**Zea mays 60S ribosomal protein L33-B (LOC100282547)**

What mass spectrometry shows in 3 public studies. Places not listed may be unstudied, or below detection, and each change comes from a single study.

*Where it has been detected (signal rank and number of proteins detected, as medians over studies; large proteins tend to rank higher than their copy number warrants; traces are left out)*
* leaf [#1000 of 1700 (1 study)]
* root [#2100 of 3700 (2 studies, 1200 to 3100)]

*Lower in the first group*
* water stress vs well-watered — leaves of drought-sensitive popcorn inbred line L61 (Zea mays var. everta) — 4.1-fold (n=3)